HVO_1020 HEAT-PBS family protein in Haloferax volcanii

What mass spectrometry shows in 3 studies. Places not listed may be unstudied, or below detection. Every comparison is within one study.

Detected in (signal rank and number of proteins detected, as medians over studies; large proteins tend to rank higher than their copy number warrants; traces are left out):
• cultured cells: no. 99 of 2100 (2 studies, 87 to 110)

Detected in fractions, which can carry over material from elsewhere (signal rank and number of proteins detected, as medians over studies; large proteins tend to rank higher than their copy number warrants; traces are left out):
• cultured cells, membranes: no. 36 of 2200 (1 study)
• cultured cells, soluble fraction: no. 270 of 2200 (1 study)